== orf19.13195, Dipeptidyl peptidase 3, Candida albicans ==

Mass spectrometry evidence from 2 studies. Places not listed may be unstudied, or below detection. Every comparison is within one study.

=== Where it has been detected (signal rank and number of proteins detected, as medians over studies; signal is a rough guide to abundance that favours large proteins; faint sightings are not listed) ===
• cultured cells — rank 350 of 3300 (1 study)
• bone marrow-derived macrophages (Mus musculus with Candida albicans) — rank 1600 of 9300 (1 study)

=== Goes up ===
• YNB-NAG vs YNB minimal medium [Candida albicans SC5314 cells]: 1.8× (n=4)